Title: Macaca fascicularis creatine kinase (A0A2K5ULD9)

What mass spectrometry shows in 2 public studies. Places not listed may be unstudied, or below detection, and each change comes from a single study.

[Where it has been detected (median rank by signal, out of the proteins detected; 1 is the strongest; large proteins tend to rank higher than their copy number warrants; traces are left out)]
• cerebral cortex: #110 of 5300 (1 study)
• spinal cord: #210 of 5200 (1 study)

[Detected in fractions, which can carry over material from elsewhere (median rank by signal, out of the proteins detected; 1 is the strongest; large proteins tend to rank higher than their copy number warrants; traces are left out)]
• cerebral cortex, synaptosomes: #220 of 7900 (1 study)